Title: nfo (Probable endonuclease 4) in Staphylococcus aureus

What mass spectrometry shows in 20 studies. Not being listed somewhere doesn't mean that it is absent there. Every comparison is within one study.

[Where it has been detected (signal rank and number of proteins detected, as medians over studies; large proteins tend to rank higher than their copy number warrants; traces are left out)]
cultured cells [no. 400 of 1300 (20 studies, middle half 340 to 490)]

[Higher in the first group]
growth in milk vs growth on bovine serum — Staphylococcus aureus JE2 (MRSA) cultures grown on agar — 1.7× (n=5)

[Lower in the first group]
A549 cell infection environment vs TSB medium — ciprofloxacin-resistant Staphylococcus aureus (strain NCTC 8325 background) — 1.8× (n=3)
A549 cell infection environment vs TSB medium — ciprofloxacin-sensitive Staphylococcus aureus (strain NCTC 8325 background) — 1.8× (n=3)
growth on bovine serum vs growth on BHI — Staphylococcus aureus JE2 (MRSA) cultures grown on agar — 3.5× (n=5)
growth in milk vs growth on BHI — Staphylococcus aureus JE2 (MRSA) cultures grown on agar — 1.9× (n=5)